**SAUSA300_2212 – DNA repair/chromosome segregation ATPase in Staphylococcus aureus [A0A0H2XFZ0]**

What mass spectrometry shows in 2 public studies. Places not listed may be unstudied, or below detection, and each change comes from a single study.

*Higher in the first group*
- 6 µM L15 (5 h) vs DMSO, in Staphylococcus aureus USA300 Lac (JE2) cells: 2.4-fold (n=4)
- growth in milk vs growth on bovine serum, in Staphylococcus aureus JE2 (MRSA) cultures grown on agar: 13-fold (n=5)

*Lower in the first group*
- growth on bovine serum vs growth on BHI, in Staphylococcus aureus JE2 (MRSA) cultures grown on agar: 12-fold (n=5)